# hydroxymethylbilane synthase (HMBS), Equus caballus [A0A3Q2H2I1]

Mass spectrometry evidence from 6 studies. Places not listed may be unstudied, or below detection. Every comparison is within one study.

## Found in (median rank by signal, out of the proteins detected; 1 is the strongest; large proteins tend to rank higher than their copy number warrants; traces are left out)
  yolk sac fluid | no. 350 of 660 (1 study)
  left ventricle | no. 1400 of 3600 (2 studies, 1200 to 1600)
  right ventricle | no. 1600 of 4600 (1 study)
  right atrium | no. 1500 of 3900 (2 studies, 1400 to 1700)
  left atrium | no. 1400 of 3100 (3 studies, 1200 to 1400)
  superficial digital flexor tendon | no. 2100 of 4600 (1 study)
  myofibroblasts | no. 1800 of 3200 (1 study)
  deep digital flexor tendon | no. 2100 of 3900 (1 study)